**Oryza sativa glycine--tRNA ligase (Os08g0538000)**

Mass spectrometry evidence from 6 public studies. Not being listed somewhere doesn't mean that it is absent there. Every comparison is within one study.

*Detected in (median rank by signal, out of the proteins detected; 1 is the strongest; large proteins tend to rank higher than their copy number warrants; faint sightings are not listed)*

• seed  rank 570 of 6000 (1 study)
• seedling  rank 490 of 4200 (1 study)
• leaf  rank 730 of 7700 (4 studies, 420 to 1400)
• cultured cells  rank 1100 of 1900 (1 study)